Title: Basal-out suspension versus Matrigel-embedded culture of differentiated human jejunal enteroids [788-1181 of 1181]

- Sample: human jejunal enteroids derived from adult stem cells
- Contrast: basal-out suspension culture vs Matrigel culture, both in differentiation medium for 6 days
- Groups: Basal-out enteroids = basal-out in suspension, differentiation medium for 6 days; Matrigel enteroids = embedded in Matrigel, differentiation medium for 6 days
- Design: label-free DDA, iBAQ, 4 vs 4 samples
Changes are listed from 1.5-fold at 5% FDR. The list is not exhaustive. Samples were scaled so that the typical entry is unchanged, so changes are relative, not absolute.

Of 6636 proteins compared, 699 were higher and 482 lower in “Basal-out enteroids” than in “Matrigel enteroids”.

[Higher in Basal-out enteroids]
gene name,name,factor,consistent replicates,q
BCL10,B-cell lymphoma/leukemia 10,2.5x,4/4,0.008
SPPL2B,Signal peptide peptidase-like 2B,2.4x,4/4,0.01
TMC4,Voltage-gated chloride channel TMC4,2.4x,4/4,0.01
TOR4A,Torsin-4A,2.4x,4/4,0.006
KGD4,Alpha-ketoglutarate dehydrogenase component 4,2.4x,4/4,0.005
Bnip3l,BCL2/adenovirus E1B 19 kDa protein-interacting protein 3-like,2.4x,4/4,0.05
TIMP1,Metalloproteinase inhibitor 1,2.4x,4/4,0.02
TBC1D14,TBC1 domain family member 14,2.4x,2/2,0.03
PEPD,Xaa-Pro dipeptidase,2.4x,4/4,0.005
Trp53i11,Tumor protein p53-inducible protein 11,2.4x,4/4,0.01
POF1B,Protein POF1B,2.4x,4/4,0.004
COX6B1,Cytochrome c oxidase subunit 6B1,2.4x,4/4,0.003
ISG20,Interferon-stimulated gene 20 kDa protein,2.4x,4/4,0.03
CHCHD10,"Coiled-coil-helix-coiled-coil-helix domain-containing protein 10, mitochondrial",2.4x,4/4,0.03
PRSS8,Prostasin,2.4x,4/4,0.003
GPRC5A,Retinoic acid-induced protein 3,2.4x,4/4,0.002
KIF23,Kinesin-like protein KIF23,2.4x,4/4,0.03
TMEM41B,Transmembrane protein 41B,2.4x,4/4,0.03
HECTD3,E3 ubiquitin-protein ligase HECTD3,2.4x,4/4,0.006
SEC24A,Protein transport protein Sec24A,2.4x,4/4,0.01
MYCBP,c-Myc-binding protein,2.4x,4/4,0.02
ALG13,UDP-N-acetylglucosamine transferase subunit ALG13,2.4x,4/4,0.04
PSMB10,Proteasome subunit beta type-10,2.4x,4/4,0.005
TJP3,Tight junction protein ZO-3,2.4x,4/4,0.02
LGALS3,Galectin-3,2.4x,4/4,0.003
Atp1a4,Sodium/potassium-transporting ATPase subunit alpha-4,2.4x,4/4,0.01
MYO18A,Unconventional myosin-XVIIIa,2.4x,4/4,0.009
FAM83B,Protein FAM83B,2.3x,4/4,0.01
NEU1,Sialidase-1,2.3x,4/4,0.03
CDS1,Phosphatidate cytidylyltransferase 1,2.3x,4/4,0.005
COX5B,"Cytochrome c oxidase subunit 5B, mitochondrial",2.3x,4/4,0.005
MYO6,Unconventional myosin-VI,2.3x,4/4,0.003
FUT3,3-galactosyl-N-acetylglucosaminide 4-alpha-L-fucosyltransferase FUT3,2.3x,4/4,0.005
SCARB1,Scavenger receptor class B member 1,2.3x,4/4,0.04
PRKCZ,Protein kinase C zeta type,2.3x,4/4,0.05
COX7A2,"Cytochrome c oxidase subunit 7A2, mitochondrial",2.3x,4/4,0.002
GALNS,N-acetylgalactosamine-6-sulfatase,2.3x,4/4,0.04
AAK1,AP2-associated protein kinase 1,2.3x,4/4,0.05
FUOM,Fucose mutarotase,2.3x,4/4,0.05
Mapk8,Mitogen-activated protein kinase 8,2.3x,4/4,0.03
HACL1,2-hydroxyacyl-CoA lyase 1,2.3x,4/4,0.01
NADK,NAD kinase,2.3x,4/4,0.04
EPS8,Epidermal growth factor receptor kinase substrate 8,2.3x,4/4,0.007
ACP2,Lysosomal acid phosphatase,2.2x,4/4,0.02
BDH1,"D-beta-hydroxybutyrate dehydrogenase, mitochondrial",2.2x,4/4,0.005
HDGF,Hepatoma-derived growth factor,2.2x,4/4,0.003
PTGR1,Prostaglandin reductase 1,2.2x,4/4,0.002
FCGRT,IgG receptor FcRn large subunit p51,2.2x,4/4,0.007
PGPEP1,Pyroglutamyl-peptidase 1,2.2x,4/4,0.01
LCP1,Plastin-2,2.2x,4/4,0.006
SLC37A4,Glucose-6-phosphate exchanger SLC37A4,2.2x,4/4,0.05
COX5A,"Cytochrome c oxidase subunit 5A, mitochondrial",2.2x,4/4,0.005
STK39,STE20/SPS1-related proline-alanine-rich protein kinase,2.2x,4/4,0.002
PSME2,Proteasome activator complex subunit 2,2.2x,4/4,0.002
TTC38,Tetratricopeptide repeat protein 38,2.2x,4/4,0.006
TMEM120A,Transmembrane protein 120A,2.2x,4/4,0.04
CBR3,Carbonyl reductase [NADPH] 3,2.2x,4/4,0.03
PRXL2A,Peroxiredoxin-like 2A,2.2x,4/4,0.01
MVP,Major vault protein,2.2x,4/4,0.002
TPMT,Thiopurine S-methyltransferase,2.2x,4/4,0.004
PRDX5,"Peroxiredoxin-5, mitochondrial",2.2x,4/4,0.002
CTTNBP2NL,CTTNBP2 N-terminal-like protein,2.2x,4/4,0.04
RPIA,Ribose-5-phosphate isomerase,2.2x,4/4,0.007
GAK,Cyclin-G-associated kinase,2.2x,4/4,0.009
FHOD1,FH1/FH2 domain-containing protein 1,2.2x,4/4,0.04
HEBP1,Heme-binding protein 1,2.2x,4/4,0.003
RACGAP1,Rac GTPase-activating protein 1,2.2x,4/4,0.03
PCYT1A,Choline-phosphate cytidylyltransferase A,2.2x,4/4,0.008
SCRN2,Secernin-2,2.2x,4/4,0.005
DECR1,"2,4-dienoyl-CoA reductase [(3E)-enoyl-CoA-producing], mitochondrial",2.2x,4/4,0.005
SLC17A5,Sialin,2.2x,4/4,0.01
GHITM,Growth hormone-inducible transmembrane protein,2.2x,4/4,0.008
IQGAP2,Ras GTPase-activating-like protein IQGAP2,2.2x,4/4,0.005
HSD17B11,Estradiol 17-beta-dehydrogenase 11,2.1x,4/4,0.004
SPINT1,Kunitz-type protease inhibitor 1,2.1x,4/4,0.006
ATP1B3,Sodium/potassium-transporting ATPase subunit beta-3,2.1x,4/4,0.02
UGDH,UDP-glucose 6-dehydrogenase,2.1x,4/4,0.002
TM9SF2,Transmembrane 9 superfamily member 2,2.1x,4/4,0.008
MUC1,Mucin-1,2.1x,4/4,0.006
ARSL,Arylsulfatase L,2.1x,4/4,0.02
MGST3,"Glutathione S-transferase 3, mitochondrial",2.1x,4/4,0.009
COA3,"Cytochrome c oxidase assembly factor 3 homolog, mitochondrial",2.1x,4/4,0.005
UGP2,UTP--glucose-1-phosphate uridylyltransferase,2.1x,4/4,0.005
ABCB6,ATP-binding cassette sub-family B member 6,2.1x,4/4,0.02
GSTK1,Glutathione S-transferase kappa 1,2.1x,4/4,0.003
KLF4,Krueppel-like factor 4,2.1x,4/4,0.04
HINT3,Adenosine 5'-monophosphoramidase HINT3,2.1x,4/4,0.04
CIB1,Calcium and integrin-binding protein 1,2.1x,4/4,0.006
CACFD1,Calcium channel flower homolog,2.1x,4/4,0.03
CLDN7,Claudin-7,2.1x,4/4,0.007
SI,"Sucrase-isomaltase, intestinal",2.1x,4/4,0.03
CKMT1A,"Creatine kinase U-type, mitochondrial",2x,4/4,0.003
LAMC1,Laminin subunit gamma-1,2x,4/4,0.005
DENND4C,DENN domain-containing protein 4C,2x,4/4,0.02
PGM2L1,"Glucose 1,6-bisphosphate synthase",2x,4/4,0.05
SEC24D,Protein transport protein Sec24D,2x,4/4,0.02
ACADSB,"Short/branched chain specific acyl-CoA dehydrogenase, mitochondrial",2x,4/4,0.007
PLEKHA7,Pleckstrin homology domain-containing family A member 7,2x,4/4,0.05
MAN2A1,Alpha-mannosidase 2,2x,4/4,0.02
TMEM126B,"Complex I assembly factor TMEM126B, mitochondrial",2x,4/4,0.04
GFPT1,Glutamine--fructose-6-phosphate aminotransferase [isomerizing] 1,2x,4/4,0.005
LAMA1,Laminin subunit alpha-1,2x,4/4,0.01
NDUFA6,NADH dehydrogenase [ubiquinone] 1 alpha subcomplex subunit 6,2x,4/4,0.04
WARS2,"Tryptophan--tRNA ligase, mitochondrial",2x,4/4,0.04
LETM1,Mitochondrial proton/calcium exchanger protein,2x,4/4,0.02
APPL2,DCC-interacting protein 13-beta,2x,4/4,0.02
C11orf54,Ester hydrolase C11orf54,2x,4/4,0.009
CC2D1A,Coiled-coil and C2 domain-containing protein 1A,2x,4/4,0.005
Tmem50b,Transmembrane protein 50B,2x,4/4,0.02
NHERF1,Na(+)/H(+) exchange regulatory cofactor NHE-RF1,2x,4/4,0.004
MARK2,Serine/threonine-protein kinase MARK2,2x,4/4,0.04
PTK2,Focal adhesion kinase 1,2x,4/4,0.03
SNX27,Sorting nexin-27,2x,4/4,0.02
TAP2,Antigen peptide transporter 2,2x,4/4,0.04
C1GALT1C1,C1GALT1-specific chaperone 1,1.9x,4/4,0.02
ARFGEF1,Brefeldin A-inhibited guanine nucleotide-exchange protein 1,1.9x,4/4,0.04
DDAH2,Putative hydrolase DDAH2,1.9x,4/4,0.04
SNX9,Sorting nexin-9,1.9x,4/4,0.01
TAP1,Antigen peptide transporter 1,1.9x,4/4,0.008
ALDH18A1,Delta-1-pyrroline-5-carboxylate synthase,1.9x,4/4,0.005
TBC1D13,TBC1 domain family member 13,1.9x,4/4,0.05
HLA-G,"HLA class I histocompatibility antigen, alpha chain G",1.9x,4/4,0.04
CORO2A,Coronin-2A,1.9x,4/4,0.01
CTSD,Cathepsin D,1.9x,4/4,0.02
SUCLG2,"Succinate--CoA ligase [GDP-forming] subunit beta, mitochondrial",1.9x,4/4,0.006
TPD52,Tumor protein D52,1.9x,4/4,0.002
MYORG,Myogenesis-regulating glycosidase,1.9x,4/4,0.02
GPX4,Phospholipid hydroperoxide glutathione peroxidase GPX4,1.9x,4/4,0.006
GDA,Guanine deaminase,1.9x,4/4,0.005
GOLIM4,Golgi integral membrane protein 4,1.9x,4/4,0.05
Rhoc,Rho-related GTP-binding protein RhoC,1.9x,4/4,0.01
C1GALT1,Glycoprotein-N-acetylgalactosamine 3-beta-galactosyltransferase 1,1.9x,4/4,0.04
MT-CO2,Cytochrome c oxidase subunit 2,1.9x,4/4,0.002
CORO1B,Coronin-1B,1.9x,4/4,0.01
ACSS2,"Acetyl-coenzyme A synthetase, cytoplasmic",1.9x,4/4,0.009
RBM47,RNA-binding protein 47,1.9x,4/4,0.006
SLC25A46,Mitochondrial outer membrane protein SLC25A46,1.9x,4/4,0.03
PKN2,Serine/threonine-protein kinase N2,1.9x,4/4,0.007
KLC4,Kinesin light chain 4,1.9x,4/4,0.02
AKR1A1,Aldo-keto reductase family 1 member A1,1.9x,4/4,0.003
FRYL,Protein furry homolog-like,1.9x,4/4,0.04
TJP2,Tight junction protein 2,1.9x,4/4,0.008
PROM2,Prominin-2,1.9x,4/4,0.04
FUCA1,Tissue alpha-L-fucosidase,1.9x,4/4,0.009
PDXDC1,Pyridoxal-dependent decarboxylase domain-containing protein 1,1.9x,4/4,0.005
MMUT,"Methylmalonyl-CoA mutase, mitochondrial",1.9x,4/4,0.006
RETSAT,"All-trans-retinol 13,14-reductase",1.8x,4/4,0.007
TOM1,Target of Myb1 membrane trafficking protein,1.8x,4/4,0.01
IDH2,"Isocitrate dehydrogenase [NADP], mitochondrial",1.8x,4/4,0.003
CA2,Carbonic anhydrase 2,1.8x,4/4,0.03
TXNDC17,Thioredoxin domain-containing protein 17,1.8x,4/4,0.003
MED1,Mediator of RNA polymerase II transcription subunit 1,1.8x,4/4,0.03
PICALM,Phosphatidylinositol-binding clathrin assembly protein,1.8x,4/4,0.02
TMEM45B,Transmembrane protein 45B,1.8x,4/4,0.03
MVB12A,Multivesicular body subunit 12A,1.8x,4/4,0.03
ME2,"NAD-dependent malic enzyme, mitochondrial",1.8x,4/4,0.008
TAOK3,Serine/threonine-protein kinase TAO3,1.8x,4/4,0.03
PFKFB2,"6-phosphofructo-2-kinase/fructose-2,6-bisphosphatase 2",1.8x,4/4,0.02
MTM1,Myotubularin,1.8x,4/4,0.05
ACADM,"Medium-chain specific acyl-CoA dehydrogenase, mitochondrial",1.8x,4/4,0.02
STK24,Serine/threonine-protein kinase 24,1.8x,4/4,0.008
ATP8B1,Phospholipid-transporting ATPase IC,1.8x,4/4,0.02
CYCS,Cytochrome c,1.8x,4/4,0.004
BAIAP2L1,BAR/IMD domain-containing adapter protein 2-like 1,1.8x,4/4,0.03
MT-ATP8,ATP synthase F(0) complex subunit 8,1.8x,3/3,0.05
PEBP1,Phosphatidylethanolamine-binding protein 1,1.8x,4/4,0.007
SORD,Sorbitol dehydrogenase,1.8x,4/4,0.006
ITCH,E3 ubiquitin-protein ligase Itchy homolog,1.8x,4/4,0.04
DHRS1,Dehydrogenase/reductase SDR family member 1,1.8x,4/4,0.01
INPP1,Inositol polyphosphate 1-phosphatase,1.8x,4/4,0.01
SNX12,Sorting nexin-12,1.8x,4/4,0.008
CTSB,Cathepsin B,1.8x,4/4,0.008
ARFGAP3,ADP-ribosylation factor GTPase-activating protein 3,1.8x,4/4,0.03
ARFGEF2,Brefeldin A-inhibited guanine nucleotide-exchange protein 2,1.8x,4/4,0.04
ADGRE5,Adhesion G protein-coupled receptor E5,1.8x,4/4,0.04
VDAC2,Non-selective voltage-gated ion channel VDAC2,1.8x,4/4,0.004
MAN2B1,Lysosomal alpha-mannosidase,1.8x,4/4,0.02
NDRG1,Protein NDRG1,1.8x,4/4,0.005
PML,Protein PML,1.8x,4/4,0.03
HADHA,"Trifunctional enzyme subunit alpha, mitochondrial",1.8x,4/4,0.005
CRAT,Carnitine O-acetyltransferase,1.8x,4/4,0.04
EHHADH,Peroxisomal bifunctional enzyme,1.8x,4/4,0.03
B2M,Beta-2-microglobulin,1.8x,4/4,0.01
ACAD8,"Isobutyryl-CoA dehydrogenase, mitochondrial",1.8x,4/4,0.02
NAPRT,Nicotinate phosphoribosyltransferase,1.8x,4/4,0.04
NDUFA10,"NADH dehydrogenase [ubiquinone] 1 alpha subcomplex subunit 10, mitochondrial",1.8x,4/4,0.01
TMEM30B,Cell cycle control protein 50B,1.7x,4/4,0.009
CDH1,Cadherin-1,1.7x,4/4,0.01
MROH1,Maestro heat-like repeat-containing protein family member 1,1.7x,4/4,0.05
TPD52L1,Tumor protein D53,1.7x,4/4,0.03
BLVRB,Flavin reductase (NADPH),1.7x,4/4,0.005
ALDH2,"Aldehyde dehydrogenase, mitochondrial",1.7x,4/4,0.004
CST3,Cystatin-C,1.7x,4/4,0.03
RHPN2,Rhophilin-2,1.7x,4/4,0.01
EPCAM,Epithelial cell adhesion molecule,1.7x,4/4,0.01
IDH1,Isocitrate dehydrogenase [NADP] cytoplasmic,1.7x,4/4,0.003
ACO2,"Aconitate hydratase, mitochondrial",1.7x,4/4,0.008
SRC,Proto-oncogene tyrosine-protein kinase Src,1.7x,4/4,0.02
MYH14,Myosin-14,1.7x,4/4,0.007
IDH3A,"Isocitrate dehydrogenase [NAD] subunit alpha, mitochondrial",1.7x,4/4,0.009
EPHX1,Epoxide hydrolase 1,1.7x,4/4,0.008
PARP4,Protein mono-ADP-ribosyltransferase PARP4,1.7x,4/4,0.02
SLC25A24,Mitochondrial adenyl nucleotide antiporter SLC25A24,1.7x,4/4,0.01
Stat3,Signal transducer and activator of transcription 3,1.7x,4/4,0.04
HSPG2,Basement membrane-specific heparan sulfate proteoglycan core protein,1.7x,4/4,0.01
SLC27A2,Long-chain fatty acid transport protein 2,1.7x,4/4,0.02
TSPAN13,Tetraspanin-13,1.7x,4/4,0.04
PARP10,Protein mono-ADP-ribosyltransferase PARP10,1.7x,4/4,0.04
PXMP2,Peroxisomal membrane protein 2,1.7x,4/4,0.05
GLUD1/GLUD2,"Glutamate dehydrogenase 1, mitochondrial",1.7x,4/4,0.01
YWHAH,14-3-3 protein eta,1.7x,4/4,0.004
NDUFA4,Cytochrome c oxidase subunit NDUFA4,1.7x,4/4,0.04
PSME1,Proteasome activator complex subunit 1,1.7x,4/4,0.005
MAPK3,Mitogen-activated protein kinase 3,1.7x,4/4,0.01
ACSF2,"Medium-chain acyl-CoA ligase ACSF2, mitochondrial",1.7x,4/4,0.02
SPR,Sepiapterin reductase,1.7x,4/4,0.005
DLD,"Dihydrolipoyl dehydrogenase, mitochondrial",1.7x,4/4,0.009
EIF4A2,Eukaryotic initiation factor 4A-II,1.7x,4/4,0.008
HADHB,"Trifunctional enzyme subunit beta, mitochondrial",1.7x,4/4,0.01
PDLIM5,PDZ and LIM domain protein 5,1.7x,4/4,0.03
RAB4B,Ras-related protein Rab-4B,1.7x,4/4,0.02
MPST,3-mercaptopyruvate sulfurtransferase,1.7x,4/4,0.01
Surf4,Surfeit locus protein 4,1.7x,4/4,0.01
SLC25A3,Solute carrier family 25 member 3,1.7x,4/4,0.005
RALA,Ras-related protein Ral-A,1.7x,4/4,0.009
GPX2,Glutathione peroxidase 2,1.7x,4/4,0.03
PGRMC2,Membrane-associated progesterone receptor component 2,1.7x,4/4,0.009
GNA13,Guanine nucleotide-binding protein subunit alpha-13,1.7x,4/4,0.03
SNX1,Sorting nexin-1,1.7x,4/4,0.04
SUCLG1,"Succinate--CoA ligase [ADP/GDP-forming] subunit alpha, mitochondrial",1.7x,4/4,0.009
SLC12A2,Solute carrier family 12 member 2,1.7x,4/4,0.03
PSMB8,Proteasome subunit beta type-8,1.6x,4/4,0.02
SH3GLB1,Endophilin-B1,1.6x,4/4,0.03
WIPF2,WAS/WASL-interacting protein family member 2,1.6x,4/4,0.02
VDAC1,Non-selective voltage-gated ion channel VDAC1,1.6x,4/4,0.01
GPD2,"Glycerol-3-phosphate dehydrogenase, mitochondrial",1.6x,4/4,0.03
AK4,"Adenylate kinase 4, mitochondrial",1.6x,4/4,0.01
DGKA,Diacylglycerol kinase alpha,1.6x,4/4,0.04
CLDN4,Claudin-4,1.6x,3/3,0.02
SLC30A1,Proton-coupled zinc antiporter SLC30A1,1.6x,4/4,0.02
IST1,IST1 homolog,1.6x,4/4,0.04
CTSZ,Cathepsin Z,1.6x,4/4,0.03
ELOVL1,Very long chain fatty acid elongase 1,1.6x,4/4,0.04
TWF1,Twinfilin-1,1.6x,4/4,0.01
PBDC1,Protein PBDC1,1.6x,4/4,0.02
MRPL45,Large ribosomal subunit protein mL45,1.6x,4/4,0.03
GABARAPL1,Gamma-aminobutyric acid receptor-associated protein-like 1,1.6x,4/4,0.04
SEC31A,Protein transport protein Sec31A,1.6x,4/4,0.01
SRI,Sorcin,1.6x,4/4,0.005
ATP6V1C1,V-type proton ATPase subunit C 1,1.6x,4/4,0.03
GNG12,Guanine nucleotide-binding protein G(I)/G(S)/G(O) subunit gamma-12,1.6x,4/4,0.01
STXBP2,Syntaxin-binding protein 2,1.6x,4/4,0.02
CD2AP,CD2-associated protein,1.6x,4/4,0.03
SCP2,Sterol carrier protein 2,1.6x,4/4,0.009
GLB1,Beta-galactosidase,1.6x,4/4,0.009
ARPC1B,Actin-related protein 2/3 complex subunit 1B,1.6x,4/4,0.05
KHK,Ketohexokinase,1.6x,4/4,0.04
SH3BP1,SH3 domain-binding protein 1,1.6x,4/4,0.02
KRAS,GTPase KRas,1.6x,4/4,0.02
RHOF,Rho-related GTP-binding protein RhoF,1.6x,4/4,0.03
ECHS1,"Enoyl-CoA hydratase, mitochondrial",1.6x,4/4,0.008
Ap1s1,AP-1 complex subunit sigma-1A,1.6x,4/4,0.02
PNP,Purine nucleoside phosphorylase,1.6x,4/4,0.01
NDUFS4,"NADH dehydrogenase [ubiquinone] iron-sulfur protein 4, mitochondrial",1.6x,4/4,0.05
POR,NADPH--cytochrome P450 reductase,1.6x,4/4,0.02
AP2M1,AP-2 complex subunit mu,1.6x,4/4,0.02
NUCB1,Nucleobindin-1,1.6x,4/4,0.02
RPS6KA1,Ribosomal protein S6 kinase alpha-1,1.6x,4/4,0.02
NDUFV1,"NADH dehydrogenase [ubiquinone] flavoprotein 1, mitochondrial",1.6x,4/4,0.03
PDCD6IP,Programmed cell death 6-interacting protein,1.6x,4/4,0.01
SMDT1,"Essential MCU regulator, mitochondrial",1.6x,4/4,0.03
UQCRB,Cytochrome b-c1 complex subunit 7,1.6x,4/4,0.01
GATA4,Transcription factor GATA-4,1.6x,4/4,0.03
PHETA1,Sesquipedalian-1,1.6x,4/4,0.03
DRG1,Developmentally-regulated GTP-binding protein 1,1.6x,4/4,0.05
EIF6,Eukaryotic translation initiation factor 6,1.5x,4/4,0.01
MYO1E,Unconventional myosin-Ie,1.5x,4/4,0.03
ERO1A,ERO1-like protein alpha,1.5x,4/4,0.02
TFRC,Transferrin receptor protein 1,1.5x,4/4,0.02
MPC2,Mitochondrial pyruvate carrier 2,1.5x,4/4,0.04
MGST2,Microsomal glutathione S-transferase 2,1.5x,4/4,0.009
PRKAG1,5'-AMP-activated protein kinase subunit gamma-1,1.5x,4/4,0.02
SEC23A,Protein transport protein Sec23A,1.5x,4/4,0.05
NAPA,Alpha-soluble NSF attachment protein,1.5x,4/4,0.02
COPG1,Coatomer subunit gamma-1,1.5x,4/4,0.01
OXA1L,Mitochondrial inner membrane protein OXA1L,1.5x,4/4,0.03
RAP1B/RAP1BL,Ras-related protein Rap-1b,1.5x,4/4,0.009
ETFA,"Electron transfer flavoprotein subunit alpha, mitochondrial",1.5x,4/4,0.008
PAK1,Serine/threonine-protein kinase PAK 1,1.5x,4/4,0.05
CAB39,Calcium-binding protein 39,1.5x,4/4,0.02
NDUFA5,NADH dehydrogenase [ubiquinone] 1 alpha subcomplex subunit 5,1.5x,4/4,0.03
RAB1B,Ras-related protein Rab-1B,1.5x,4/4,0.008
CHMP5,Charged multivesicular body protein 5,1.5x,4/4,0.03
LCLAT1,Lysocardiolipin acyltransferase 1,1.5x,4/4,0.04
ARPC2,Actin-related protein 2/3 complex subunit 2,1.5x,4/4,0.02
VPS37B,Vacuolar protein sorting-associated protein 37B,1.5x,4/4,0.05
PAK2,Serine/threonine-protein kinase PAK 2,1.5x,4/4,0.05
NDUFB3,NADH dehydrogenase [ubiquinone] 1 beta subcomplex subunit 3,1.5x,4/4,0.03
FBL,rRNA 2'-O-methyltransferase fibrillarin,1.5x,4/4,0.03
ATP6V1G1,V-type proton ATPase subunit G 1,1.5x,4/4,0.01

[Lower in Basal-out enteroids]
gene,description,factor,consistent replicates,q
NUDT16L1,Tudor-interacting repair regulator protein,1.8x,4/4,0.03
PRPS2,Ribose-phosphate pyrophosphokinase 2,1.8x,4/4,0.005
TRIM28,Transcription intermediary factor 1-beta,1.8x,4/4,0.008
MGMT,Methylated-DNA--protein-cysteine methyltransferase,1.8x,4/4,0.04
CERS6,Ceramide synthase 6,1.7x,4/4,0.03
Btf3l4,Transcription factor BTF3 homolog 4,1.7x,4/4,0.03
METAP1,Methionine aminopeptidase 1,1.7x,4/4,0.01
ACTN1,Alpha-actinin-1,1.7x,4/4,0.005
G6PD,Glucose-6-phosphate 1-dehydrogenase,1.7x,4/4,0.004
LGMN,Legumain,1.7x,4/4,0.05
MZT2B,Mitotic-spindle organizing protein 2B,1.7x,4/4,0.03
ESYT1,Extended synaptotagmin-1,1.7x,4/4,0.008
MED20,Mediator of RNA polymerase II transcription subunit 20,1.7x,4/4,0.05
FBXO22,F-box only protein 22,1.7x,4/4,0.04
RIN1,Ras and Rab interactor 1,1.7x,4/4,0.03
CD9,CD9 antigen,1.7x,4/4,0.009
RRP12,RRP12-like protein,1.7x,4/4,0.04
PDCD5,Programmed cell death protein 5,1.7x,4/4,0.01
GATM,"Glycine amidinotransferase, mitochondrial",1.7x,4/4,0.008
PSIP1,PC4 and SFRS1-interacting protein,1.7x,4/4,0.04
RRP1B,Ribosomal RNA processing protein 1 homolog B,1.7x,4/4,0.04
FAHD2A/FAHD2B,"Oxaloacetate tautomerase FAHD2A, mitochondrial",1.7x,4/4,0.03
NT5DC1,5'-nucleotidase domain-containing protein 1,1.7x,4/4,0.01
IPO5,Importin-5,1.7x,4/4,0.02
ATXN10,Ataxin-10,1.7x,4/4,0.01
SCRN1,Secernin-1,1.7x,4/4,0.02
RANGRF,Ran guanine nucleotide release factor,1.7x,4/4,0.02
PNKP,Bifunctional polynucleotide phosphatase/kinase,1.7x,4/4,0.04
DDX18,ATP-dependent RNA helicase DDX18,1.7x,4/4,0.02
ABCB8,Mitochondrial potassium channel ATP-binding subunit,1.7x,4/4,0.03
NUMA1,Nuclear mitotic apparatus protein 1,1.7x,4/4,0.04
CIAO2B,Cytosolic iron-sulfur assembly component 2B,1.7x,4/4,0.05
FAF1,FAS-associated factor 1,1.7x,4/4,0.03
RECQL,ATP-dependent DNA helicase Q1,1.7x,4/4,0.04
RFC4,Replication factor C subunit 4,1.7x,4/4,0.03
LMAN1,Protein ERGIC-53,1.7x,4/4,0.04
CALU,Calumenin,1.7x,4/4,0.04
NPM3,Nucleoplasmin-3,1.7x,4/4,0.03
TNKS1BP1,182 kDa tankyrase-1-binding protein,1.7x,4/4,0.03
IRF2BP1,Interferon regulatory factor 2-binding protein 1,1.7x,4/4,0.04
TUBGCP2,Gamma-tubulin complex component 2,1.7x,4/4,0.05
NEK9,Serine/threonine-protein kinase Nek9,1.7x,4/4,0.04
PRPF38A,Pre-mRNA-splicing factor 38A,1.7x,4/4,0.04
PTMS,Parathymosin,1.6x,4/4,0.05
PITRM1,"Presequence protease, mitochondrial",1.6x,4/4,0.03
PM20D2,Xaa-Arg dipeptidase,1.6x,4/4,0.04
LMNA,Prelamin-A/C,1.6x,4/4,0.006
TMEM43,Transmembrane protein 43,1.6x,4/4,0.02
TF,Serotransferrin,1.6x,4/4,0.01
LRSAM1,E3 ubiquitin-protein ligase LRSAM1,1.6x,4/4,0.05
NBEAL2,Neurobeachin-like protein 2,1.6x,4/4,0.02
PYGB,"Glycogen phosphorylase, brain form",1.6x,4/4,0.01
ARL6IP6,ADP-ribosylation factor-like protein 6-interacting protein 6,1.6x,4/4,0.03
TREX1,Three-prime repair exonuclease 1,1.6x,4/4,0.04
HSPA4L,Heat shock 70 kDa protein 4L,1.6x,4/4,0.04
EXOSC2,Exosome complex component RRP4,1.6x,4/4,0.03
PFN2,Profilin-2,1.6x,4/4,0.02
TBL3,Transducin beta-like protein 3,1.6x,4/4,0.04
SUPT16H,FACT complex subunit SPT16,1.6x,4/4,0.03
COMMD1,COMM domain-containing protein 1,1.6x,4/4,0.04
COPS7A,COP9 signalosome complex subunit 7a,1.6x,4/4,0.04
MRPS17,Small ribosomal subunit protein uS17m,1.6x,4/4,0.05
ARL2,ADP-ribosylation factor-like protein 2,1.6x,4/4,0.02
SUMO1,Small ubiquitin-related modifier 1,1.6x,4/4,0.04
UBE2Z,Ubiquitin-conjugating enzyme E2 Z,1.6x,4/4,0.04
NR2C2AP,Nuclear receptor 2C2-associated protein,1.6x,4/4,0.04
EXOSC7,Exosome complex component RRP42,1.6x,4/4,0.04
CPNE1,Copine-1,1.6x,4/4,0.03
TXNDC5,Thioredoxin domain-containing protein 5,1.6x,4/4,0.01
TMEM245,Transmembrane protein 245,1.6x,4/4,0.04
AKR1B1,Aldo-keto reductase family 1 member B1,1.6x,4/4,0.03
PLPP6,Polyisoprenoid diphosphate/phosphate phosphohydrolase PLPP6,1.6x,4/4,0.04
NUDC,Nuclear migration protein nudC,1.6x,4/4,0.009
RIOX1,Ribosomal oxygenase 1,1.6x,4/4,0.03
Rraga/Rragb,Ras-related GTP-binding protein A,1.6x,4/4,0.04
QPCTL,Glutaminyl-peptide cyclotransferase-like protein,1.6x,4/4,0.02
RUVBL2,RuvB-like 2,1.6x,4/4,0.02
ZNHIT2,Zinc finger HIT domain-containing protein 2,1.5x,4/4,0.05
CDKN2AIPNL,CDKN2AIP N-terminal-like protein,1.5x,4/4,0.03
POLD1,DNA polymerase delta catalytic subunit,1.5x,4/4,0.04
COPS6,COP9 signalosome complex subunit 6,1.5x,4/4,0.02
METTL1,tRNA (guanine-N(7)-)-methyltransferase,1.5x,4/4,0.04
Ormdl3,ORM1-like protein 3,1.5x,4/4,0.03
HDAC1,Histone deacetylase 1,1.5x,4/4,0.03
FBXW9,F-box/WD repeat-containing protein 9,1.5x,4/4,0.04
VKORC1,Vitamin K epoxide reductase complex subunit 1,1.5x,4/4,0.03
NOC4L,Nucleolar complex protein 4 homolog,1.5x,4/4,0.05
CEMIP2,Cell surface hyaluronidase CEMIP2,1.5x,4/4,0.04
SNAPIN,SNARE-associated protein Snapin,1.5x,4/4,0.03
CARS2,"Probable cysteine--tRNA ligase, mitochondrial",1.5x,4/4,0.03
NPM1,Nucleophosmin,1.5x,4/4,0.02
BLVRA,Biliverdin reductase A,1.5x,4/4,0.03
ACAT1,"Acetyl-CoA acetyltransferase, mitochondrial",1.5x,4/4,0.05
IMP3,U3 small nucleolar ribonucleoprotein protein IMP3,1.5x,4/4,0.02